**TBC1D24 (TBC1 domain family member 24) in Bos taurus**

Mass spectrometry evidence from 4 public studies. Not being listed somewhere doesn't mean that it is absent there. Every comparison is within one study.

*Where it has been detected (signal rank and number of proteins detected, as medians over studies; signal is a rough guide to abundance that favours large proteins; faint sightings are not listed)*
- kidney  #1400 of 5200 (1 study)
- submandibular gland  #1500 of 3100 (1 study)
- arcuate nucleus  #1900 of 4300 (1 study)
- myoblasts  #2700 of 4800 (1 study)

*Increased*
- primary bovine myoblast lines derived from skeletal muscle and expanded in culture | conventional differentiation medium vs undifferentiated myoblasts in myoblast medium | 1.5× (n=2)